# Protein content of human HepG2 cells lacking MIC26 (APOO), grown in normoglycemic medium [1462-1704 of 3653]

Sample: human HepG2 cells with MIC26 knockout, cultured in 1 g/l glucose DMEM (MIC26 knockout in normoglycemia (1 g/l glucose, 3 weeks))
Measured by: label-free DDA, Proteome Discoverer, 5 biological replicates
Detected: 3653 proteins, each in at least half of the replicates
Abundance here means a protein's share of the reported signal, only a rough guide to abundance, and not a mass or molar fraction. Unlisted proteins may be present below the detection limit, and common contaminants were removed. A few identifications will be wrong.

1462. HEAT repeat-containing protein 1 (HEATR1) [53 ppm]
1463. Large ribosomal subunit protein uL23m (MRPL23) [53 ppm]
1464. GRB10-interacting GYF protein 2 (GIGYF2) [53 ppm]
1465. Exosome complex component 10 (EXOSC10) [53 ppm]
1466. Thimet oligopeptidase (THOP1) [53 ppm]
1467. Translocation protein SEC63 homolog (SEC63) [53 ppm]
1468. Splicing factor 45 (RBM17) [53 ppm]
1469. 2',5'-phosphodiesterase 12 (PDE12) [53 ppm]
1470. tRNA (guanine(27)-N(2))-dimethyltransferase (TRMT1L) [53 ppm]
1471. Nuclear pore complex protein Nup50 (NUP50) [52 ppm]
1472. CDGSH iron-sulfur domain-containing protein 1 (CISD1) [52 ppm]
1473. Annexin A7 (ANXA7) [52 ppm]
1474. Splicing factor 3A subunit 2 (SF3A2) [52 ppm]
1475. Protein arginine N-methyltransferase 1 (PRMT1) [52 ppm]
1476. Destrin (DSTN) [52 ppm]
1477. Opioid growth factor receptor (OGFR) [52 ppm]
1478. Transportin-1 (TNPO1) [52 ppm]
1479. Polyglutamine-binding protein 1 (PQBP1) [52 ppm]
1480. Beta-hexosaminidase subunit beta (HEXB) [52 ppm]
1481. RNA-binding protein 10 (RBM10) [52 ppm]
1482. Hydroxyacylglutathione hydrolase, mitochondrial (HAGH) [52 ppm]
1483. Histone H1.0 (H1-0) [52 ppm]
1484. Erlin-1 (ERLIN1) [51 ppm]
1485. Peroxisomal membrane protein PEX14 (PEX14) [51 ppm]
1486. Protein Red (IK) [51 ppm]
1487. Craniofacial development protein 1 (CFDP1) [51 ppm]
1488. Cytoskeleton-associated protein 5 (CKAP5) [51 ppm]
1489. Glutathione S-transferase theta-1 (GSTT1) [51 ppm]
1490. Actin-related protein 5 (ACTR5) [51 ppm]
1491. All-trans-retinol 13,14-reductase (RETSAT) [51 ppm]
1492. Twinfilin-1 (TWF1) [51 ppm]
1493. Partner of Y14 and mago (PYM1) [51 ppm]
1494. Ribosomal RNA small subunit methyltransferase NEP1 (EMG1) [51 ppm]
1495. Plakophilin-2 (PKP2) [51 ppm]
1496. Translation initiation factor eIF2B subunit delta (EIF2B4) [51 ppm]
1497. Nucleolysin TIAR (TIAL1) [51 ppm]
1498. SH3 domain-binding glutamic acid-rich-like protein 3 (SH3BGRL3) [51 ppm]
1499. MICOS complex subunit MIC25 (CHCHD6) [51 ppm]
1500. ATP-binding cassette sub-family C member 2 (ABCC2) [51 ppm]
1501. Na(+)/H(+) exchange regulatory cofactor NHE-RF3 (PDZK1) [50 ppm]
1502. Serine/arginine-rich splicing factor 5 (SRSF5) [50 ppm]
1503. Large ribosomal subunit protein bL12m (MRPL12) [50 ppm]
1504. Aspartate--tRNA ligase, mitochondrial (DARS2) [50 ppm]
1505. Glutaredoxin-related protein 5, mitochondrial (GLRX5) [50 ppm]
1506. Cytochrome b-c1 complex subunit 7 (UQCRB) [50 ppm]
1507. Mitochondrial Rho GTPase 2 (RHOT2) [50 ppm]
1508. Cysteine and histidine-rich domain-containing protein 1 (CHORDC1) [50 ppm]
1509. Adapter molecule crk (CRK) [50 ppm]
1510. Persulfide dioxygenase ETHE1, mitochondrial (ETHE1) [50 ppm]
1511. ADP-ribosylation factor-like protein 8B (ARL8B) [50 ppm]
1512. Small ribosomal subunit protein eS27 (RPS27) [50 ppm]
1513. Cadherin-2 (CDH2) [50 ppm]
1514. Cyclin-dependent kinase 12 (CDK12) [50 ppm]
1515. Casein kinase II subunit beta (CSNK2B) [50 ppm]
1516. Mitochondrial pyruvate carrier 2 (MPC2) [49 ppm]
1517. von Willebrand factor A domain-containing protein 8 (VWA8) [49 ppm]
1518. ADP-ribosylation factor GTPase-activating protein 1 (ARFGAP1) [49 ppm]
1519. Arf-GAP domain and FG repeat-containing protein 1 (AGFG1) [49 ppm]
1520. HIG1 domain family member 1A, mitochondrial (HIGD1A) [49 ppm]
1521. NADH dehydrogenase [ubiquinone] 1 beta subcomplex subunit 9 (NDUFB9) [49 ppm]
1522. Guanine nucleotide-binding protein G(s) subunit alpha isoforms XLas (GNAS) [49 ppm]
1523. Nicastrin (NCSTN) [49 ppm]
1524. UBX domain-containing protein 7 (UBXN7) [49 ppm]
1525. Ubiquitin carboxyl-terminal hydrolase 39 (USP39) [49 ppm]
1526. Rho GTPase-activating protein 1 (ARHGAP1) [49 ppm]
1527. Small ribosomal subunit protein bS1m (MRPS28) [49 ppm]
1528. Uncharacterized protein KIAA2013 (KIAA2013) [49 ppm]
1529. Myelin expression factor 2 (MYEF2) [49 ppm]
1530. Cytochrome c oxidase subunit 6B1 (COX6B1) [49 ppm]
1531. Acetyl-coenzyme A synthetase, cytoplasmic (ACSS2) [48 ppm]
1532. Protein FAM162A (FAM162A) [48 ppm]
1533. Selenide, water dikinase 1 (SEPHS1) [48 ppm]
1534. Zinc finger CCCH-type antiviral protein 1 (ZC3HAV1) [48 ppm]
1535. Dolichyl-diphosphooligosaccharide--protein glycosyltransferase subunit DAD1 (DAD1) [48 ppm]
1536. Occludin (OCLN) [48 ppm]
1537. Exportin-1 (XPO1) [48 ppm]
1538. Large ribosomal subunit protein uL14m (MRPL14) [48 ppm]
1539. Dolichyl-diphosphooligosaccharide--protein glycosyltransferase subunit MAGT1 (MAGT1) [48 ppm]
1540. Serine palmitoyltransferase 1 (SPTLC1) [48 ppm]
1541. Serine protease HTRA2, mitochondrial (HTRA2) [48 ppm]
1542. Ras-related protein Ral-A (RALA) [48 ppm]
1543. Protein SEC13 homolog (SEC13) [48 ppm]
1544. Large ribosomal subunit protein mL65 (MRPS30) [48 ppm]
1545. Casein kinase II subunit alpha' (CSNK2A2) [48 ppm]
1546. Cytoplasmic dynein 1 light intermediate chain 1 (DYNC1LI1) [47 ppm]
1547. Protein AATF (AATF) [47 ppm]
1548. Ubiquitin-conjugating enzyme E2 variant 1 (UBE2V1) [47 ppm]
1549. Gamma-glutamyl hydrolase (GGH) [47 ppm]
1550. Mitochondrial carnitine/acylcarnitine carrier protein (SLC25A20) [47 ppm]
1551. Inner nuclear membrane protein Man1 (LEMD3) [47 ppm]
1552. Plakophilin-3 (PKP3) [47 ppm]
1553. Oxysterol-binding protein 1 (OSBP) [47 ppm]
1554. Cytotoxic granule associated RNA binding protein TIA1 (TIA1) [47 ppm]
1555. HLA class I histocompatibility antigen, C alpha chain (HLA-C) [47 ppm]
1556. Tyrosine-protein phosphatase non-receptor type 11 (PTPN11) [47 ppm]
1557. Cytoplasmic 60S subunit biogenesis factor ZNF622 (ZNF622) [47 ppm]
1558. Laminin subunit beta-2 (LAMB2) [47 ppm]
1559. LIM domain and actin-binding protein 1 (LIMA1) [47 ppm]
1560. Ras-related protein Rab-8A (RAB8A) [47 ppm]
1561. Splicing factor 3B subunit 4 (SF3B4) [46 ppm]
1562. NAD-dependent malic enzyme, mitochondrial (ME2) [46 ppm]
1563. Mitochondrial genome maintenance exonuclease 1 (MGME1) [46 ppm]
1564. Protein CutA (CUTA) [46 ppm]
1565. Nuclear protein localization protein 4 homolog (NPLOC4) [46 ppm]
1566. ADP-ribosylhydrolase ARH3 (ADPRS) [46 ppm]
1567. Eukaryotic initiation factor 4A-II (EIF4A2) [46 ppm]
1568. Phosphatidylinositol-binding clathrin assembly protein (PICALM) [46 ppm]
1569. Calpastatin (CAST) [46 ppm]
1570. Beta-galactosidase (GLB1) [46 ppm]
1571. DnaJ homolog subfamily C member 11 (DNAJC11) [46 ppm]
1572. Alpha-adducin (ADD1) [46 ppm]
1573. Inactive tyrosine-protein kinase 7 (PTK7) [46 ppm]
1574. Mitogen-activated protein kinase 3 (MAPK3) [45 ppm]
1575. Regulator of microtubule dynamics protein 3 (RMDN3) [45 ppm]
1576. COP9 signalosome complex subunit 2 (COPS2) [45 ppm]
1577. 17-beta-hydroxysteroid dehydrogenase type 2 (HSD17B2) [45 ppm]
1578. Actin-related protein 2/3 complex subunit 2 (ARPC2) [45 ppm, found in 4 of 5]
1579. Cofilin-2 (CFL2) [45 ppm]
1580. Dolichyl-diphosphooligosaccharide--protein glycosyltransferase subunit STT3A (STT3A) [45 ppm]
1581. AT-rich interactive domain-containing protein 1A (ARID1A) [45 ppm]
1582. Major vault protein (MVP) [45 ppm]
1583. CCAAT/enhancer-binding protein zeta (CEBPZ) [45 ppm]
1584. Pleiotropic regulator 1 (PLRG1) [45 ppm]
1585. Protein RRP5 homolog (PDCD11) [45 ppm]
1586. Protein FAM3C (FAM3C) [45 ppm]
1587. Glycine cleavage system H protein, mitochondrial (GCSH) [44 ppm]
1588. Serine/threonine-protein phosphatase PP1-beta catalytic subunit (PPP1CB) [44 ppm]
1589. Nucleoporin NUP188 (NUP188) [44 ppm]
1590. Probable ATP-dependent RNA helicase DDX6 (DDX6) [44 ppm]
1591. Transmembrane protein 33 (TMEM33) [44 ppm]
1592. Lipoma-preferred partner (LPP) [44 ppm]
1593. U3 small nucleolar RNA-associated protein 14 homolog A (UTP14A) [44 ppm]
1594. Transcription factor BTF3 homolog 4 (BTF3L4) [44 ppm]
1595. GDP-fucose protein O-fucosyltransferase 1 (POFUT1) [44 ppm]
1596. Acyl-CoA dehydrogenase family member 11 (ACAD11) [44 ppm]
1597. Nucleoplasmin-3 (NPM3) [44 ppm]
1598. Protein PRRC1 (PRRC1) [44 ppm]
1599. BRCA2 and CDKN1A-interacting protein (BCCIP) [44 ppm]
1600. Ethylmalonyl-CoA decarboxylase (ECHDC1) [44 ppm]
1601. Signal transducer and activator of transcription 3 (STAT3) [44 ppm]
1602. Dystroglycan 1 (DAG1) [44 ppm]
1603. Gamma-adducin (ADD3) [44 ppm]
1604. Large ribosomal subunit protein mL40 (MRPL40) [44 ppm]
1605. Ectonucleotide pyrophosphatase/phosphodiesterase family member 1 (ENPP1) [43 ppm]
1606. DNA repair protein RAD50 (RAD50) [43 ppm]
1607. Kynurenine--oxoglutarate transaminase 3 (KYAT3) [43 ppm]
1608. ER membrane protein complex subunit 1 (EMC1) [43 ppm]
1609. 4-trimethylaminobutyraldehyde dehydrogenase (ALDH9A1) [43 ppm]
1610. Signal recognition particle receptor subunit alpha (SRPRA) [43 ppm]
1611. Kynureninase (KYNU) [43 ppm]
1612. Small ribosomal subunit protein mS31 (MRPS31) [43 ppm]
1613. DNA replication licensing factor MCM5 (MCM5) [43 ppm]
1614. AP-3 complex subunit sigma-1 (AP3S1) [43 ppm]
1615. Chromobox protein homolog 5 (CBX5) [43 ppm]
1616. SUN domain-containing protein 2 (SUN2) [43 ppm]
1617. Transmembrane protein 214 (TMEM214) [43 ppm]
1618. U6 snRNA-associated Sm-like protein LSm3 (LSM3) [43 ppm]
1619. Serpin B9 (SERPINB9) [43 ppm]
1620. Retinol dehydrogenase 14 (RDH14) [42 ppm]
1621. YTH domain-containing family protein 2 (YTHDF2) [42 ppm]
1622. Calcium homeostasis endoplasmic reticulum protein (CHERP) [42 ppm]
1623. 2-oxoisovalerate dehydrogenase subunit alpha, mitochondrial (BCKDHA) [42 ppm]
1624. Large ribosomal subunit protein uL3m (MRPL3) [42 ppm]
1625. Eukaryotic translation initiation factor 4E (EIF4E) [42 ppm]
1626. Malonyl-CoA-acyl carrier protein transacylase, mitochondrial (MCAT) [42 ppm]
1627. Procollagen-lysine,2-oxoglutarate 5-dioxygenase 1 (PLOD1) [42 ppm]
1628. Large ribosomal subunit protein bL19m (MRPL19) [42 ppm]
1629. Probable serine carboxypeptidase CPVL (CPVL) [42 ppm]
1630. Zinc transporter ZIP4 (SLC39A4) [42 ppm]
1631. Peptidyl-prolyl cis-trans isomerase-like 1 (PPIL1) [42 ppm]
1632. Glutathione S-transferase LANCL1 (LANCL1) [42 ppm]
1633. Centromere protein V (CENPV) [42 ppm]
1634. Microsomal glutathione S-transferase 2 (MGST2) [42 ppm]
1635. Alpha-1-antichymotrypsin (SERPINA3) [41 ppm]
1636. Vitamin K-dependent gamma-carboxylase (GGCX) [41 ppm]
1637. Nucleolar protein 16 (NOP16) [41 ppm]
1638. Bifunctional epoxide hydrolase 2 (EPHX2) [41 ppm]
1639. tRNA N6-adenosine threonylcarbamoyltransferase (OSGEP) [41 ppm]
1640. Methylmalonyl-CoA epimerase, mitochondrial (MCEE) [41 ppm]
1641. BAG family molecular chaperone regulator 2 (BAG2) [41 ppm]
1642. Protein 4.1 (EPB41) [41 ppm]
1643. General transcription factor IIF subunit 1 (GTF2F1) [41 ppm]
1644. Small ribosomal subunit protein mS29 (DAP3) [41 ppm]
1645. FERM, ARHGEF and pleckstrin domain-containing protein 1 (FARP1) [41 ppm]
1646. Mitochondrial glutamate carrier 1 (SLC25A22) [41 ppm]
1647. Visinin-like protein 1 (VSNL1) [41 ppm]
1648. Pumilio homolog 1 (PUM1) [41 ppm]
1649. S-methyl-5'-thioadenosine phosphorylase (MTAP) [41 ppm]
1650. V-type proton ATPase subunit G 1 (ATP6V1G1) [41 ppm]
1651. Nucleolar transcription factor 1 (UBTF) [41 ppm]
1652. NADH dehydrogenase [ubiquinone] 1 subunit C2 (NDUFC2) [41 ppm]
1653. DNA replication licensing factor MCM4 (MCM4) [41 ppm]
1654. Syntaxin-7 (STX7) [41 ppm]
1655. Secretory carrier-associated membrane protein 4 (SCAMP4) [41 ppm]
1656. Polypeptide N-acetylgalactosaminyltransferase 2 (GALNT2) [41 ppm]
1657. Proline-, glutamic acid- and leucine-rich protein 1 (PELP1) [40 ppm]
1658. Queuosine 5'-phosphate N-glycosylase/hydrolase (QNG1) [40 ppm]
1659. E3 ubiquitin-protein ligase HUWE1 (HUWE1) [40 ppm]
1660. Actin-like protein 6A (ACTL6A) [40 ppm]
1661. Transcription elongation factor SPT5 (SUPT5H) [40 ppm]
1662. ATPase GET3 (GET3) [40 ppm]
1663. PHD finger-like domain-containing protein 5A (PHF5A) [40 ppm]
1664. Iron-sulfur cluster assembly factor IBA57, mitochondrial (IBA57) [40 ppm]
1665. Transcription elongation factor SPT6 (SUPT6H) [40 ppm]
1666. AP-2 complex subunit beta (AP2B1) [40 ppm]
1667. DCC-interacting protein 13-alpha (APPL1) [40 ppm]
1668. Cysteine--tRNA ligase, cytoplasmic (CARS1) [40 ppm]
1669. Pigment epithelium-derived factor (SERPINF1) [40 ppm]
1670. Exosome complex component RRP40 (EXOSC3) [40 ppm]
1671. Ubiquitin carboxyl-terminal hydrolase 10 (USP10) [39 ppm]
1672. Large ribosomal subunit protein eL34 (RPL34) [39 ppm]
1673. Glutaminyl-peptide cyclotransferase-like protein (QPCTL) [39 ppm]
1674. GMP reductase 2 (GMPR2) [39 ppm]
1675. WW domain-binding protein 11 (WBP11) [39 ppm]
1676. Vesicle-associated membrane protein 3 (VAMP3) [39 ppm]
1677. Nuclear RNA export factor 1 (NXF1) [39 ppm]
1678. Propionyl-CoA carboxylase alpha chain, mitochondrial (PCCA) [39 ppm]
1679. Golgin subfamily B member 1 (GOLGB1) [39 ppm]
1680. Ribosome biogenesis protein BRX1 homolog (BRIX1) [39 ppm]
1681. Acyl-coenzyme A synthetase ACSM2B, mitochondrial (ACSM2B) [39 ppm]
1682. ATPase MORC2 (MORC2) [39 ppm]
1683. Nuclear pore complex protein Nup155 (NUP155) [39 ppm]
1684. Large ribosomal subunit protein uL11m (MRPL11) [39 ppm]
1685. Protein RER1 (RER1) [39 ppm]
1686. NADH dehydrogenase [ubiquinone] 1 alpha subcomplex subunit 8 (NDUFA8) [39 ppm]
1687. Epidermal growth factor receptor substrate 15-like 1 (EPS15L1) [39 ppm]
1688. Atlastin-2 (ATL2) [39 ppm]
1689. Methanethiol oxidase (SELENBP1) [39 ppm]
1690. Leukotriene A-4 hydrolase (LTA4H) [39 ppm]
1691. NADH dehydrogenase [ubiquinone] 1 beta subcomplex subunit 11, mitochondrial (NDUFB11) [39 ppm]
1692. Vacuolar protein sorting-associated protein 26A (VPS26A) [38 ppm]
1693. COP9 signalosome complex subunit 4 (COPS4) [38 ppm]
1694. Elongin-C (ELOC) [38 ppm]
1695. Ras-related protein Rab-5B (RAB5B) [38 ppm]
1696. Tripeptidyl-peptidase 1 (TPP1) [38 ppm]
1697. Ubiquitin carboxyl-terminal hydrolase isozyme L3 (UCHL3) [38 ppm]
1698. U6 snRNA-associated Sm-like protein LSm2 (LSM2) [38 ppm]
1699. G-protein coupled receptor family C group 5 member C (GPRC5C) [38 ppm]
1700. Citramalyl-CoA lyase, mitochondrial (CLYBL) [38 ppm]
1701. Nuclear pore complex protein Nup133 (NUP133) [38 ppm]
1702. Cartilage-associated protein (CRTAP) [38 ppm]
1703. UDP-glucuronosyltransferase 2A3 (UGT2A3) [38 ppm]
1704. Serum paraoxonase/arylesterase 2 (PON2) [38 ppm]